SPPL2A (Signal peptide peptidase like 2A) in Sus scrofa

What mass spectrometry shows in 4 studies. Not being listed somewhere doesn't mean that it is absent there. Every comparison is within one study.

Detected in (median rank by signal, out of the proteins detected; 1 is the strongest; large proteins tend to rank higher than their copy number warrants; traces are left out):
* proximal colon; #950 of 3500 (1 study)
* endometrium; #2700 of 5100 (1 study)
* anterior pituitary cells; #3700 of 6400 (1 study)
* pancreatic ductal organoids; #4700 of 8300 (1 study)